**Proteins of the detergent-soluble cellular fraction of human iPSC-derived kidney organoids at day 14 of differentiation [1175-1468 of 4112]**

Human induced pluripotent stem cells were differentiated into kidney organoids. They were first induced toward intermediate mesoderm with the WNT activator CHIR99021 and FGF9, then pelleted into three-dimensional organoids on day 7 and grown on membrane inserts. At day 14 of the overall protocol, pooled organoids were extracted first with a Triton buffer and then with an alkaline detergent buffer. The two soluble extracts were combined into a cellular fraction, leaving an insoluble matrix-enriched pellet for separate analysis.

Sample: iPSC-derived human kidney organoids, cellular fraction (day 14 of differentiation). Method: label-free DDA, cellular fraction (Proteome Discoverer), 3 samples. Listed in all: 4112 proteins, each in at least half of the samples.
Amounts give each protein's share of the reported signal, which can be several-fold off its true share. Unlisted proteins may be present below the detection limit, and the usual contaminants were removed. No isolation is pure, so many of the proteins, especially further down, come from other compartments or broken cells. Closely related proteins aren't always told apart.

| rank | gene name | amount (ppm) | annotated in |
| --- | --- | --- | --- |
| 1175 | IFI16 | 120 |  |
| 1176 | NAT10 | 120 | nucleus and nucleolus |
| 1177 | CAPN2 | 120 | cytoplasm and cell membrane |
| 1178 | SUPT5H | 120 | nucleus |
| 1179 | RFC4 | 110 | nucleus |
| 1180 | ZMPSTE24 | 110 | endoplasmic reticulum and nucleus |
| 1181 | ATP2B4 | 110 | cell membrane and cell projection |
| 1182 | CPNE1 | 110 |  |
| 1183 | CNN3 | 110 |  |
| 1184 | BTF3L4 | 110 |  |
| 1185 | A0A087WUQ6 | 110 |  |
| 1186 | ECPAS | 110 |  |
| 1187 | HLA-A | 110 | cell membrane and endoplasmic reticulum |
| 1188 | OXCT1 | 110 |  |
| 1189 | NUP210 | 110 | nucleus and nuclear pore complex |
| 1190 | EXOSC10 | 110 | cytoplasm and nucleus |
| 1191 | RBM12 | 110 | nucleus |
| 1192 | CIAPIN1 | 110 | cytoplasm and nucleus |
| 1193 | ARPC1B | 110 | cytoplasm and cytoskeleton |
| 1194 | ZNF787 | 110 | nucleus |
| 1195 | ATP5F1D | 110 | mitochondrion |
| 1196 | TPM1 | 110 | cytoplasm and cytoskeleton |
| 1197 | ETF1 | 110 | cytoplasm |
| 1198 | SRSF5 | 110 | nucleus |
| 1199 | SPCS1 | 110 | endoplasmic reticulum |
| 1200 | SELENOH | 110 |  |
| 1201 | HM13 | 110 | endoplasmic reticulum and membrane |
| 1202 | EML4 | 110 | cytoplasm and cytoskeleton |
| 1203 | RPS29 | 110 | cytoplasm and cytosol |
| 1204 | SON | 110 | nucleus |
| 1205 | APOO | 110 | mitochondrion and secreted |
| 1206 | ALDH16A1 | 110 |  |
| 1207 | FHL3 | 110 |  |
| 1208 | YY1 | 110 | nucleus |
| 1209 | PSMD5 | 110 |  |
| 1210 | LARP1 | 110 | cytoplasm and cytoplasmic granule |
| 1211 | SF3B6 | 110 | nucleus |
| 1212 | BAZ1B | 110 | nucleus |
| 1213 | COPS6 | 110 |  |
| 1214 | HAPLN1 | 110 | secreted and extracellular space |
| 1215 | ASMTL | 110 |  |
| 1216 | TBCD | 110 |  |
| 1217 | FAU | 110 | cytoplasm and nucleus |
| 1218 | SARS2 | 110 |  |
| 1219 | CDH2 | 110 | cell membrane and sarcolemma |
| 1220 | SLC44A2 | 110 |  |
| 1221 | GTF3C4 | 110 | nucleus |
| 1222 | SORL1 | 110 | Golgi and endosome membrane |
| 1223 | CARM1 | 110 | nucleus and cytoplasm |
| 1224 | TM9SF2 | 110 | endosome membrane and Golgi |
| 1225 | NEK9 | 110 | cytoplasm and nucleus |
| 1226 | PTBP2 | 110 |  |
| 1227 | CLINT1 | 110 | cytoplasm and perinuclear region |
| 1228 | PDS5A | 110 | nucleus |
| 1229 | MYL12B | 110 |  |
| 1230 | GSTK1 | 110 |  |
| 1231 | NAA10 | 110 | cytoplasm and nucleus |
| 1232 | ATP5F1EP2 | 110 | mitochondrion |
| 1233 | SEH1L | 100 | chromosome and centromere |
| 1234 | XPO7 | 100 |  |
| 1235 | ILK | 100 |  |
| 1236 | PSME3 | 100 |  |
| 1237 | CAPZA2 | 100 |  |
| 1238 | CPOX | 100 | mitochondrion |
| 1239 | PIN1 | 100 | nucleus and cytoplasm |
| 1240 | UBQLN1 | 100 | cytoplasm and nucleus |
| 1241 | CLPX | 100 | mitochondrion |
| 1242 | DDX39A | 100 | nucleus and cytoplasm |
| 1243 | FKBP9 | 100 | endoplasmic reticulum |
| 1244 | CSNK2B | 100 | nucleus |
| 1245 | COL4A2 | 100 | secreted and extracellular space |
| 1246 | COASY | 100 | cytoplasm and mitochondrion |
| 1247 | IPO9 | 100 | cytoplasm and nucleus |
| 1248 | MAP2K2 | 100 | cytoplasm and membrane |
| 1249 | GDI1 | 100 | cytoplasm and Golgi |
| 1250 | PYM1 | 100 | cytoplasm and nucleus |
| 1251 | HSPB1 | 100 | cytoplasm and nucleus |
| 1252 | MRPL3 | 100 |  |
| 1253 | BTF3 | 100 | cytoplasm and nucleus |
| 1254 | TMEM109 | 100 |  |
| 1255 | TIMM44 | 100 | mitochondrion |
| 1256 | TRMT10C | 100 | mitochondrion |
| 1257 | CSNK2A2 | 100 | nucleus and cytoplasm |
| 1258 | NUDT5 | 100 |  |
| 1259 | RSL1D1 | 100 | nucleus and nucleolus |
| 1260 | AP3D1 | 100 | cytoplasm and Golgi |
| 1261 | SWAP70 | 100 | cytoplasm and cell membrane |
| 1262 | NUP35 | 100 | nucleus and nuclear pore complex |
| 1263 | CD81 | 100 |  |
| 1264 | AP3B1 | 100 | cytoplasmic vesicle and clathrin-coated vesicle membrane |
| 1265 | EDARADD | 100 |  |
| 1266 | EHD1 | 100 |  |
| 1267 | CUL1 | 100 |  |
| 1268 | PAIP1 | 100 | cytoplasm |
| 1269 | RPRD1B | 100 | nucleus |
| 1270 | EIF2A | 100 |  |
| 1271 | MRPS34 | 100 |  |
| 1272 | MRPL22 | 100 | mitochondrion |
| 1273 | CSTF1 | 100 | nucleus |
| 1274 | SEC62 | 99 |  |
| 1275 | BZW2 | 99 | cytoplasm |
| 1276 | CRKL | 99 |  |
| 1277 | PAPSS1 | 99 |  |
| 1278 | RRP1B | 99 | nucleus and nucleolus |
| 1279 | LSM2 | 99 | nucleus |
| 1280 | P3H1 | 99 | endoplasmic reticulum and secreted |
| 1281 | COPS2 | 99 | cytoplasm and nucleus |
| 1282 | KIF2A | 99 | cytoplasm and cytoskeleton |
| 1283 | CTBP2 | 99 | nucleus and synapse |
| 1284 | NUP214 | 99 | nucleus and nuclear pore complex |
| 1285 | PUM1 | 99 |  |
| 1286 | SRPK1 | 99 |  |
| 1287 | TLN2 | 98 | cytoplasm and cell junction |
| 1288 | TENM4 | 98 | cell membrane and cell projection |
| 1289 | KLC1 | 98 |  |
| 1290 | TUBG1 | 98 | cytoplasm and cytoskeleton |
| 1291 | RPL38 | 98 | cytoplasm |
| 1292 | PODXL | 98 |  |
| 1293 | ANXA7 | 98 |  |
| 1294 | ACACA | 98 | cytoplasm and cytosol |
| 1295 | ALDH5A1 | 98 | mitochondrion |
| 1296 | CZIB | 97 |  |
| 1297 | POLDIP3 | 97 | nucleus and cytoplasm |
| 1298 | POLD1 | 97 |  |
| 1299 | PLCG1 | 97 | cell projection and lamellipodium |
| 1300 | PRPF3 | 97 | nucleus |
| 1301 | SMCHD1 | 96 | chromosome |
| 1302 | PGM1 | 96 |  |
| 1303 | NBAS | 96 | cytoplasm and endoplasmic reticulum |
| 1304 | ZFR | 96 |  |
| 1305 | GSTM3 | 96 | cytoplasm |
| 1306 | MRPS22 | 96 | mitochondrion |
| 1307 | NUP160 | 96 | nucleus and nuclear pore complex |
| 1308 | NANS | 96 |  |
| 1309 | SDCBP | 96 |  |
| 1310 | COL6A1 | 96 |  |
| 1311 | BCAT2 | 95 | mitochondrion |
| 1312 | CYB5R1 | 95 | membrane |
| 1313 | CTCF | 95 | nucleus and nucleoplasm |
| 1314 | SEPT6 | 95 |  |
| 1315 | ANXA4 | 95 | zymogen granule membrane |
| 1316 | ILVBL | 95 | endoplasmic reticulum |
| 1317 | DTYMK | 95 |  |
| 1318 | SUGT1 | 95 | cytoplasm and nucleus |
| 1319 | ACSS3 | 94 |  |
| 1320 | SUGP2 | 94 |  |
| 1321 | MRPL13 | 94 | mitochondrion |
| 1322 | PTRH2 | 94 |  |
| 1323 | CYB5B | 94 | mitochondrion |
| 1324 | SALL4 | 94 | cytoplasm and nucleus |
| 1325 | SLC25A22 | 94 | mitochondrion |
| 1326 | EFNB1 | 94 | cell membrane and membrane raft |
| 1327 | GLYR1 | 94 |  |
| 1328 | TES | 94 | cytoplasm and cell junction |
| 1329 | CCDC124 | 94 | cytoplasm and cytoskeleton |
| 1330 | GATAD2A | 93 | nucleus and chromosome |
| 1331 | A0A087WXS7 | 93 |  |
| 1332 | ZNF638 | 93 | nucleus |
| 1333 | PITPNA | 93 | cytoplasm and nucleus |
| 1334 | AAAS | 92 | nucleus and nuclear pore complex |
| 1335 | DNAJC9 | 92 | nucleus and cytoplasm |
| 1336 | UBE2D3 | 92 |  |
| 1337 | UMPS | 92 |  |
| 1338 | LANCL1 | 92 |  |
| 1339 | AIMP2 | 92 | cytoplasm and cytosol |
| 1340 | DCAKD | 92 |  |
| 1341 | KPNA6 | 91 |  |
| 1342 | ZMYM3 | 91 | nucleus |
| 1343 | AKR7A2 | 91 | mitochondrion and Golgi |
| 1344 | SNRPF | 91 | cytoplasm and cytosol |
| 1345 | NXF1 | 91 | nucleus and nucleoplasm |
| 1346 | PIGS | 91 | endoplasmic reticulum |
| 1347 | NDUFAF2 | 91 | mitochondrion |
| 1348 | PSMD14 | 91 |  |
| 1349 | NUP133 | 91 | nucleus and nuclear pore complex |
| 1350 | MRPS9 | 90 | mitochondrion |
| 1351 | AGPAT4 | 90 | endoplasmic reticulum |
| 1352 | PSME2 | 90 |  |
| 1353 | C14orf2 | 90 |  |
| 1354 | LGMN | 90 |  |
| 1355 | MSI1 | 90 | cytoplasm and nucleus |
| 1356 | NQO1 | 90 |  |
| 1357 | ARPC5 | 90 | cytoplasm and cytoskeleton |
| 1358 | TOMM34 | 90 | cytoplasm and mitochondrion |
| 1359 | EMC1 | 90 | endoplasmic reticulum |
| 1360 | HARS1 | 89 | cytoplasm |
| 1361 | COTL1 | 89 | cytoplasm and cytoskeleton |
| 1362 | MYDGF | 89 | secreted and endoplasmic reticulum |
| 1363 | RHOG | 89 | cell membrane |
| 1364 | CAMK2D | 89 |  |
| 1365 | GSTM1 | 89 | cytoplasm |
| 1366 | RFC2 | 89 | nucleus |
| 1367 | MYBBP1A | 89 | cytoplasm and nucleus |
| 1368 | HIP1 | 89 | cytoplasm and nucleus |
| 1369 | DDX50 | 89 | nucleus and nucleolus |
| 1370 | PYCR2 | 88 | cytoplasm and mitochondrion |
| 1371 | MRPS35 | 88 | mitochondrion |
| 1372 | COL2A1 | 88 | secreted and extracellular space |
| 1373 | MAP4K4 | 88 |  |
| 1374 | TMEM205 | 88 | membrane |
| 1375 | PEPD | 88 |  |
| 1376 | RCC1 | 87 | nucleus and chromosome |
| 1377 | CLASP1 | 87 | cytoplasm and cytoskeleton |
| 1378 | WARS1 | 87 | cytoplasm |
| 1379 | DNAJC10 | 87 | endoplasmic reticulum |
| 1380 | MRPL46 | 87 | mitochondrion |
| 1381 | LSM8 | 87 | nucleus |
| 1382 | GLB1 | 87 | lysosome and cytoplasm |
| 1383 | FADS1 | 86 | endoplasmic reticulum and mitochondrion |
| 1384 | TEX10 | 86 | nucleus and nucleoplasm |
| 1385 | RNPS1 | 85 |  |
| 1386 | DPF2 | 85 | nucleus and cytoplasm |
| 1387 | LASP1 | 85 | cytoplasm and cell cortex |
| 1388 | AP1B1 | 85 | Golgi and cytoplasmic vesicle |
| 1389 | BPHL | 85 | mitochondrion |
| 1390 | NDUFS7 | 85 | mitochondrion |
| 1391 | RHOT2 | 85 | mitochondrion |
| 1392 | PIGT | 85 |  |
| 1393 | SNX3 | 85 | early endosome and cytoplasmic vesicle |
| 1394 | EDC4 | 85 | cytoplasm and p-body |
| 1395 | MRPS23 | 84 |  |
| 1396 | MCTS1 | 84 | cytoplasm |
| 1397 | GLRX3 | 84 | cytoplasm and cytosol |
| 1398 | ZNF326 | 84 | nucleus |
| 1399 | COX6C | 84 | mitochondrion |
| 1400 | SCO1 | 84 |  |
| 1401 | LLGL1 | 84 | early endosome membrane and Golgi |
| 1402 | MAZ | 84 |  |
| 1403 | GHITM | 84 |  |
| 1404 | TOP2A | 83 | cytoplasm and nucleus |
| 1405 | PPT1 | 83 | lysosome and secreted |
| 1406 | AP1G1 | 83 |  |
| 1407 | NUP85 | 83 | nucleus and nuclear pore complex |
| 1408 | COL6A2 | 83 | secreted and extracellular space |
| 1409 | ARG2 | 83 | mitochondrion |
| 1410 | AHSA1 | 83 | cytoplasm and cytosol |
| 1411 | CTR9 | 83 |  |
| 1412 | CTTN | 83 | cytoplasm and cytoskeleton |
| 1413 | DNAJC7 | 83 | cytoplasm and nucleus |
| 1414 | MRPL15 | 83 | mitochondrion |
| 1415 | HDGFL2 | 82 | nucleus and cytoplasm |
| 1416 | DARS2 | 82 | mitochondrion |
| 1417 | SLC25A4 | 82 | mitochondrion and membrane |
| 1418 | ELOB | 82 | nucleus |
| 1419 | IDH3A | 82 |  |
| 1420 | LIMS1 | 82 | cell junction and focal adhesion |
| 1421 | MRPL14 | 82 | mitochondrion |
| 1422 | RBM15 | 82 |  |
| 1423 | A0A087WT12 | 82 |  |
| 1424 | DRG1 | 82 | nucleus and cytoplasm |
| 1425 | PPP2R2A | 81 |  |
| 1426 | MARCKSL1 | 81 | cytoplasm and cytoskeleton |
| 1427 | MRPL38 | 81 | mitochondrion |
| 1428 | MDN1 | 81 | nucleus and nucleolus |
| 1429 | DOCK7 | 81 | cell projection and axon |
| 1430 | MGST3 | 81 | mitochondrion |
| 1431 | DNAJB11 | 81 | endoplasmic reticulum |
| 1432 | UBE2L3 | 81 | nucleus and cytoplasm |
| 1433 | TSN | 80 | cytoplasm and nucleus |
| 1434 | CHAMP1 | 80 | nucleus and chromosome |
| 1435 | SRP54 | 80 |  |
| 1436 | MRPL19 | 80 |  |
| 1437 | NCAPD2 | 80 |  |
| 1438 | DERA | 79 | cytoplasm and cytoplasmic granule |
| 1439 | PLOD3 | 79 | rough endoplasmic reticulum and endoplasmic reticulum |
| 1440 | METAP1 | 79 | cytoplasm |
| 1441 | DBT | 79 | mitochondrion |
| 1442 | SRP68 | 79 | cytoplasm and nucleus |
| 1443 | RBM10 | 79 | nucleus |
| 1444 | MACROH2A2 | 79 | nucleus and chromosome |
| 1445 | WDFY1 | 79 | early endosome |
| 1446 | DHX30 | 78 | cytoplasm and mitochondrion |
| 1447 | PDPR | 78 | mitochondrion |
| 1448 | VRK1 | 78 | nucleus and cytoplasm |
| 1449 | NAMPT | 78 | nucleus and cytoplasm |
| 1450 | SEPHS1 | 77 | cell membrane and nucleus |
| 1451 | PPID | 77 |  |
| 1452 | AP1M1 | 77 |  |
| 1453 | NPLOC4 | 77 | cytoplasm and cytosol |
| 1454 | SKIC3 | 77 | cytoplasm and nucleus |
| 1455 | DDX18 | 77 | nucleus and nucleolus |
| 1456 | MAOA | 77 |  |
| 1457 | PRKRA | 76 | cytoplasm and perinuclear region |
| 1458 | MACROD1 | 76 | nucleus |
| 1459 | TOR1AIP1 | 76 |  |
| 1460 | KIAA1609 | 76 |  |
| 1461 | DNPH1 | 76 |  |
| 1462 | WBP11 | 76 |  |
| 1463 | ARL3 | 76 | Golgi and cytoplasm |
| 1464 | SCAF4 | 76 |  |
| 1465 | MRPS18B | 76 |  |
| 1466 | NDUFA11 | 75 | mitochondrion |
| 1467 | CNPY3 | 75 |  |
| 1468 | MRPL16 | 75 | mitochondrion |